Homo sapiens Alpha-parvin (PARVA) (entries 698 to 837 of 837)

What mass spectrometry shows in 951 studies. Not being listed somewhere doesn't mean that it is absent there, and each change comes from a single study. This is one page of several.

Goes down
primary human brain astrocytes cultured from healthy cortical tissue; SARS-CoV-2 infection vs mock: 1.5× (n=3)
primary human brain astrocytes cultured from healthy cortical tissue; HIV-1 and SARS-CoV-2 co-infection vs mock: 1.6× (n=3)
surgically resected breast tissue from patients with triple-negative breast cancer; triple-negative breast tumor vs matched adjacent non-tumor tissue: 1.7× (n=9)
human BT-549 breast cancer cells vs human MCF-10A breast epithelial cells; BT-549 triple-negative breast cancer cells vs non-tumorigenic MCF-10A cells: 2.5× (n=9)
human Calu-3 lung adenocarcinoma cells; alpha variant SARS-CoV-2 (7 days) vs not infected: 1.3× (n=3)
formalin-fixed paraffin-embedded tissue from colorectal cancer patients; primary colorectal cancer tumour vs normal colon tissue: 1.9× (n=16)
colon tissue from colorectal cancer patients; colorectal cancer tumor vs adjacent normal tissue: 1.6× (n=45)
cortical neurons differentiated from human induced pluripotent stem cells vs neural progenitor cells differentiated from human induced pluripotent stem cells; neurons vs neural progenitor cells: 5× (n=6)
10-week cortical organoids differentiated from human induced pluripotent stem cells vs human induced pluripotent stem cells (UCLiOO017-A-1 line); cortical organoids (IDMA medium) vs undifferentiated iPSCs: 2.1× (n=3)
cultured human cells; STM METTL3 inhibitor vs DMSO: 1.3× (n=4)
normal human dermal fibroblasts cultured in vitro; conversion into adipocyte-like cells vs non-converted fibroblasts: 1.5× (n=6)
human neural stem cells differentiated in culture for 14 days vs human neural stem cells in culture; 14 days of differentiation (PBS) vs undifferentiated: 2.2× (n=3)
human neocortex-derived neuroepithelial stem cell cultures; 30 days of differentiation vs undifferentiated stem cells: 2.2× (n=3)
human neocortex-derived neuroepithelial stem cell cultures; 60 days of differentiation vs undifferentiated stem cells: 2.8× (n=3)
human neocortex-derived neuroepithelial stem cell cultures; 90 days of differentiation vs undifferentiated stem cells: 3.8× (n=3)
human neocortex-derived neuroepithelial stem cell cultures; 120 days of differentiation vs undifferentiated stem cells: 2.5× (n=2)
human HEK293 cells; MRPS27 knockout vs wild type: quantified only in wild-type (n=4)
human Hep3B hepatoma cells with endogenous PNPLA3 (HiBiT-tagged); PNPLA3-I148M vs wild-type PNPLA3: 1.5× (n=8)
human Hep3B hepatoma cells with endogenous PNPLA3 (HiBiT-tagged); PNPLA3-I148M vs wild-type PNPLA3, both treated with oleic acid for 16 h: 1.7× (n=8)
human HFF-1 foreskin fibroblasts; HCMV infection (48 h) vs mock, in wild-type cells: 1.5× (n=4)
human HFF-1 foreskin fibroblasts; HCMV infection (72 h) vs mock, in wild-type cells: 1.8× (n=4)
human HFF-1 foreskin fibroblasts; HCMV infection (72 h) vs mock, in ZAP knockout cells: 1.9× (n=4)
human induced pluripotent stem cells 201B7 vs human dermal fibroblasts HDF1388 in culture; iPSC 201B7 vs parental dermal fibroblasts: 7.8× (n=3)
infrarenal abdominal aorta tissue from human adults; aneurysm tissue without thrombus vs control aorta: 5.6× (n=5)
small extracellular vesicles from the supernatant of human iPSC-derived astrocytes; JC polyomavirus infection (day 14) vs mock infection: 1.8× (n=4)
small extracellular vesicles from the supernatant of human iPSC-derived astrocytes; JC polyomavirus infection (day 21) vs mock infection: 2.2× (n=4)
human KOLF2.1J iPSCs differentiated into neurons in culture; day 14 of neuronal differentiation vs undifferentiated iPSCs: 1.9× (n=5)
human KOLF2.1J iPSCs differentiated into neurons in culture; day 21 of neuronal differentiation vs undifferentiated iPSCs: 2.1× (n=5)
human KOLF2.1J iPSCs differentiated into neurons in culture; day 28 of neuronal differentiation vs undifferentiated iPSCs: 2.2× (n=5)
human NGN3-inducible iPSC-derived neurons (NGN3m line) differentiated in culture; day 5 vs day 0 of doxycycline-induced NGN3 differentiation: 1.6× (n=3)
human NGN3-inducible iPSC-derived neurons (NGN3m line) differentiated in culture; day 5 vs day 3 of doxycycline-induced NGN3 differentiation: 1.9× (n=3)
human K029A melanoma cells; chronic BRAF-inhibitor resistant vs parental, both DMSO-treated: 1.4× (n=3)
immortalized human KM155C25 skeletal muscle satellite cells; differentiation day 3 (72 h) vs proliferating myoblasts (day -1): 1.5× (n=3)
immortalized human KM155C25 skeletal muscle satellite cells; differentiation day 4 (96 h) vs proliferating myoblasts (day -1): 1.5× (n=3)
liver tissue from patients with hepatocellular carcinoma; hepatocellular carcinoma tumor vs adjacent non-tumor tissue: 1.9× (n=124)
liver tissue of hepatocellular carcinoma patients; hepatocellular carcinoma tumor vs matched adjacent non-tumor tissue: 2× (n=8)
liver tissue of patients with metastatic colorectal cancer vs colon tissue of patients with metastatic colorectal cancer; liver metastasis vs normal adjacent colon mucosa: 2.4× (n=4)
immune cell-depleted cell pellets (tumor, hepatocyte and stromal cells) from liver tissue of patients with hepatocellular carcinoma; hepatocellular carcinoma tumor vs adjacent non-tumorous liver: 1.7× (n=29)
human LNCaP prostate cancer cells vs human RWPE-1 benign prostate epithelial cells; LNCaP prostate cancer cells vs benign RWPE-1 cells, both in MEM: 2.3× (n=3)
surgically resected lung tissue from lung adenocarcinoma patients; lung adenocarcinoma vs matched adjacent normal lung: 1.7× (n=22)
lung tissue of non-small cell lung cancer patients; lung tumor vs normal tumor-adjacent tissue: 2× (n=25)
early-stage non-small cell lung cancer tumours; large cell carcinoma vs adenocarcinoma: 1.3× (n=22)
human PaTu-8902 pancreatic cancer cells; 500 nM brequinar (7 days) vs DMSO: 1.4× (n=3)
human PaTu-8902 pancreatic cancer cells; 5 uM brequinar (7 days) vs DMSO: 1.4× (n=3)
sonicate fluid from arthroplasty components removed at revision surgery from people; periprosthetic joint infection vs non-infectious arthroplasty failure: 3.5× (n=24)
PMA-differentiated human THP-1 macrophages; MVA infection (12 h) vs mock-infected (12 h): 1.6× (n=2)
PMA-differentiated human THP-1 macrophages; MVA infection with cytosine arabinoside (12 h) vs mock-infected (12 h): 1.7× (n=2)
human U-2 OS osteosarcoma cells; CPSF6 knockdown vs non-silencing control, both at 37 °C: 1.6× (n=4)
human U-2 OS osteosarcoma cells; CPSF6 knockdown vs non-silencing control, both at 39 °C: 1.6× (n=4)

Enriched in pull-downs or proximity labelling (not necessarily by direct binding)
streptavidin pull-downs of biotinylated proteins from CD9-knockout human A549 lung epithelial cells; CD9-TurboID vs cytosolic TurboID, 30 min biotin: 9× (n=3)
streptavidin pull-downs of biotinylated proteins from CD9-knockout human A549 lung epithelial cells; CD9-TurboID vs cytosolic TurboID, 60 min biotin: 22× (n=3)
streptavidin pull-downs of biotinylated proteins from CD9-knockout human A549 lung epithelial cells; CD9-TurboID vs cytosolic TurboID, 240 min biotin: 12× (n=3)
streptavidin pull-downs of BN2-labeled proteins from human cells with doxycycline-inducible APEX2-ILK; APEX2-ILK induced vs not induced: 13× (n=3)
Virotrap particle anti-FLAG pull-downs from human HEK293T cells; PXN full-length pull-down vs eDHFR control: quantified only in PXN full-length (n=3)
Virotrap particle anti-FLAG pull-downs from human HEK293T cells; PXN N-terminal proteoform pull-down vs eDHFR control: quantified only in PXN proteoform (n=3)
streptavidin BioID pull-downs from human LX-2 hepatic stellate cells; BirA-YAP pull-down vs BirA empty: 2× (n=3)

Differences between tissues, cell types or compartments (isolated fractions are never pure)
Homo sapiens; embryonal carcinoma cells vs foreskin fibroblasts: 3.3× lower (n=3)
Homo sapiens A549 cells; late vs early endosomes, infected without amphotericin B: 1.7× lower (n=3)
Homo sapiens; primary adipocytes vs stromal vascular fraction: 2.5× higher (n=7)
guanidine-HCl extracts of thoracic aortic aneurysm tissue from patients; anion exchange late peak vs early peak: 1.9× lower (n=3)
Homo sapiens culture medium; CAF secretome vs colorectal cancer cell secretome: 1.6× higher (n=9)
Homo sapiens; cancer-associated fibroblasts vs cancer cell lines: 4.9× higher (n=3)
cortical brain tissue of healthy adult humans; isolated cerebral vessels vs bulk cortical tissue: 4.9× higher (n=4)
Homo sapiens; embryonic stem cells vs foreskin fibroblasts: 6.9× lower (n=3)
laser-capture microdissected formalin-fixed lung tissue from humans; epithelium overlying fibroblastic foci vs IPF alveoli: 2.7× lower (n=11)
laser-microdissected epithelial cells from human fallopian tube lesions and high-grade serous carcinoma; FOXJ1-positive vs FOXJ1-negative epithelium: 1.7× lower (n=25)
Homo sapiens; fibroblasts vs embryonic stem cells: 2.3× higher (n=3)
laser-capture microdissected formalin-fixed lung tissue from humans; fibroblastic foci vs IPF alveoli: 5× higher (n=12)
Homo sapiens; fibroblasts vs iPSCs: 6.8× higher (n=3)
Homo sapiens; foreskin fibroblasts vs H9 embryonic stem cells: 3.5× higher (n=3)
Homo sapiens; foreskin fibroblasts vs HS980 embryonic stem cells: 3.2× higher (n=3)
Homo sapiens foreskin fibroblasts; nuclear vs cytoplasmic fraction, mock-infected: 5.6× lower (n=3)
Homo sapiens; tumor cell regions vs cancer-associated fibroblast regions: 9.1× lower (n=3)
Homo sapiens plasma membrane; HBMEC/ciB vs hCMEC/D3 plasma membrane: 1.6× lower (n=3)
Homo sapiens hCMEC/D3 cells; plasma membrane vs crude membrane in hCMEC/D3 cells: 1.5× higher (n=3)
Homo sapiens HEK293F cells; nuclear fraction vs cytoplasmic fraction: 2.1× lower (n=4)
Homo sapiens; hepatic stellate cells vs hepatocytes: 6.4× higher (n=3)
Homo sapiens; HepG2 cells vs PH5CH hepatocytes: 1.8× lower (n=3)
Homo sapiens; HT-29 cells vs iPSCs: 1.7× higher (n=3)
Homo sapiens; HUVECs vs iPSCs: 15× higher (n=3)
Homo sapiens; liver sinusoidal endothelial cells vs hepatocytes: 3.8× higher (n=3)
extracellular vesicles from human MDA-MB-231 breast cancer cells; MoVes vs small EVs: 1.7× higher (n=3)
Homo sapiens; hSYN1::dTomato+ neurons vs SOX2::EGFP+ progenitors at day 40: 2.4× lower (n=3)
Homo sapiens; hSYN1::dTomato+ neurons vs SOX2::EGFP+ progenitors at day 60: 1.9× lower (n=3)
Homo sapiens; hSYN1::dTomato+ neurons vs SOX2::EGFP+ progenitors at day 90: 1.5× lower (n=3)
Homo sapiens; ductal organoids vs exocrine tissue: 2.4× lower (n=2)
Homo sapiens; PC3 vs 22RV1 cells, both vehicle controls in full medium: 5.3× higher (n=2)
Homo sapiens; RKO cells vs iPSCs: 2× higher (n=3)
Homo sapiens; skull vs pelvis: 1.7× higher (n=15)
human SW480 colorectal cancer cells; small extracellular vesicles vs cell lysate: 2.6× higher (n=3)
human SW480 colorectal cancer cells; large extracellular vesicles vs cell lysate: 2.8× higher (n=3)
human SW480 colorectal cancer cells; small membrane-bound remnants vs cell lysate: 1.8× higher (n=3)
human SW620 colorectal cancer cells; small extracellular vesicles vs cell lysate: 7.6× higher (n=3)
human SW620 colorectal cancer cells; large extracellular vesicles vs cell lysate: 9× higher (n=3)
human SW620 colorectal cancer cells; small membrane-bound remnants vs cell lysate: 4.5× higher (n=3)
Homo sapiens trophectoderm stem cells; extracellular vesicles vs whole cell lysate: 1.8× higher (n=6)
Homo sapiens; whole adipose tissue vs stromal vascular fraction: 3× higher (n=7)

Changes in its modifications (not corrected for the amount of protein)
S10 phosphorylation (Q9NVD7): differentiated human SGBS adipocytes at day 12; 2 µM rosiglitazone vs solvent control: 4.2× lower (n=4)
S14 phosphorylation (Q9NVD7): human foreskin fibroblast HFF-1 cells; monkeypox virus infection (24 h) vs mock: 2.9× higher (n=5)
S14 phosphorylation (Q9NVD7): human HMEC-1 microvascular endothelial cells; calcium ionophore-derived EVs (30 min) vs PBS: 1.7× higher (n=3)
S14 phosphorylation (Q9NVD7): human retinal pigment epithelial cells; USP7 inhibitor (2 h) vs untreated: 1.7× higher (n=3)
S14 phosphorylation (Q9NVD7): human RPE-1 retinal pigment epithelial cells; kinase-dead DYRK1A(K188R)-SFB vs wild-type DYRK1A-SFB overexpression: 1.3× lower (n=4)
S14 phosphorylation (Q9NVD7): differentiated human SGBS adipocytes at day 12; 2 µM rosiglitazone vs solvent control: 4.4× higher (n=4)
S14 phosphorylation (Q9NVD7): differentiated human SGBS adipocytes at day 12 vs human SGBS preadipocytes; differentiated adipocytes (solvent) vs preadipocytes: 4.8× lower (n=4)
S19 phosphorylation (Q9NVD7): human DLD-1 cells; 10% serum (10 min) vs untreated: 2× lower (n=4)
S19 phosphorylation (Q9NVD7): human HaCaT cells; 10% serum (10 min) vs untreated: 1.8× lower (n=4)
S19 phosphorylation (Q9NVD7): human HepG2 cells; 10% serum (10 min) vs untreated: 1.6× lower (n=4)
S19 phosphorylation (Q9NVD7): human foreskin fibroblast HFF-1 cells; monkeypox virus infection (24 h) vs mock: 2.9× higher (n=5)
S19 phosphorylation (Q9NVD7): human MIA PaCa-2 pancreatic cancer cells; MRTX1257 (24 h) vs DMSO: 1.5× higher (n=4)
S19 phosphorylation (Q9NVD7): human OVCAR-8 ovarian cancer cells; brigatinib (2.5 µM, 24 h) vs untreated: 1.5× higher (n=3)
S19 phosphorylation (Q9NVD7): human retinal pigment epithelial cells; USP7 inhibitor (4 h) vs untreated: 1.4× lower (n=2)
S19 phosphorylation (Q9NVD7): human retinal pigment epithelial cells; okadaic acid vs untreated: 1.7× lower (n=3)
S19 phosphorylation (Q9NVD7): human RPE-1 retinal pigment epithelial cells; kinase-dead DYRK1A(K188R)-SFB vs wild-type DYRK1A-SFB overexpression: 1.5× lower (n=4)
S19 phosphorylation (Q9NVD7): differentiated human SGBS adipocytes at day 12; 2 µM rosiglitazone vs solvent control: 3.7× higher (n=4)
S19 phosphorylation (Q9NVD7): differentiated human SGBS adipocytes at day 12 vs human SGBS preadipocytes; differentiated adipocytes (solvent) vs preadipocytes: 3.5× lower (n=4)
S19 phosphorylation (Q9NVD7): CMAS knockout THP-1 macrophages stimulated with LPS; lipid-tethered Siglec-9 glycopolypeptide vs vehicle, both with LPS for 5 min: 1.3× lower (n=3)
S28 phosphorylation (Q9NVD7): human OVCAR5 ovarian cancer cells; cisplatin for 24 h vs untreated, V5 control cells: 2.3× lower (n=4)
S28 phosphorylation (Q9NVD7): human OVCAR5 ovarian cancer cells; cisplatin for 24 h vs untreated, V5-CT45 cells: 1.9× lower (n=4)
S28 phosphorylation (Q9NVD7): human retinal pigment epithelial cells; USP7 inhibitor (2 h) vs untreated: 1.3× higher (n=3)
S28 phosphorylation (Q9NVD7): human retinal pigment epithelial cells; USP7 inhibitor (4 h) vs untreated: 1.3× higher (n=2)
S28 phosphorylation (Q9NVD7): human retinal pigment epithelial cells; okadaic acid vs untreated: 7.4× higher (n=3)
S28 phosphorylation (Q9NVD7): human SW-480 colorectal adenocarcinoma cells; LB-100 (4 µM, 12 h) vs untreated: 6.1× higher (n=4)
S4 phosphorylation (Q9NVD7): human HCT116 cells; Salmonella infection (30 min) vs uninfected: 1.9× lower (n=3)
S4 phosphorylation (Q9NVD7): human foreskin fibroblast HFF-1 cells; monkeypox virus infection (24 h) vs mock: 2.5× higher (n=5)
S4 phosphorylation (Q9NVD7): human OVCAR5 ovarian cancer cells; cisplatin for 24 h vs untreated, V5 control cells: 2.1× higher (n=4)
S4 phosphorylation (Q9NVD7): human retinal pigment epithelial cells; USP7 inhibitor (2 h) vs untreated: 1.7× higher (n=3)
S4 phosphorylation (Q9NVD7): human retinal pigment epithelial cells; USP7 inhibitor (4 h) vs untreated: 1.5× higher (n=2)
S4 phosphorylation (Q9NVD7): human retinal pigment epithelial cells; okadaic acid vs untreated: 1.7× higher (n=3)
S4 phosphorylation (Q9NVD7): human SW-480 colorectal adenocarcinoma cells; LB-100 (4 µM, 12 h) vs untreated: 1.6× lower (n=4)
S62 phosphorylation (Q9NVD7): human retinal pigment epithelial cells; USP7 inhibitor (2 h) vs untreated: 1.7× higher (n=3)
S62 phosphorylation (Q9NVD7): human retinal pigment epithelial cells; USP7 inhibitor (4 h) vs untreated: 1.8× higher (n=2)
S62 phosphorylation (Q9NVD7): human retinal pigment epithelial cells; okadaic acid vs untreated: 1.5× higher (n=3)
S8 phosphorylation (Q9NVD7): human HCT116 cells; Salmonella infection (30 min) vs uninfected: 1.9× lower (n=3)
S8 phosphorylation (Q9NVD7): human foreskin fibroblast HFF-1 cells; monkeypox virus infection (24 h) vs mock: 2.6× higher (n=5)
S8 phosphorylation (Q9NVD7): human OE19 oesophageal adenocarcinoma cells; lapatinib (24 h) vs DMSO: 1.7× higher (n=3)
S8 phosphorylation (Q9NVD7): human OVCAR5 ovarian cancer cells; cisplatin for 24 h vs untreated, V5-CT45 cells: 2.9× higher (n=4)
T3 phosphorylation (Q9NVD7): human retinal pigment epithelial cells; USP7 inhibitor (2 h) vs untreated: 1.4× higher (n=3)
T3 phosphorylation (Q9NVD7): human retinal pigment epithelial cells; USP7 inhibitor (4 h) vs untreated: 1.4× higher (n=2)
T3 phosphorylation (Q9NVD7): human retinal pigment epithelial cells; okadaic acid vs untreated: 1.5× higher (n=3)
T3 and/or S4 phosphorylation (Q9NVD7): human HEK293 cells; 14H SGK inhibitor vs DMSO, both with IGF1: 1.4× lower (n=3)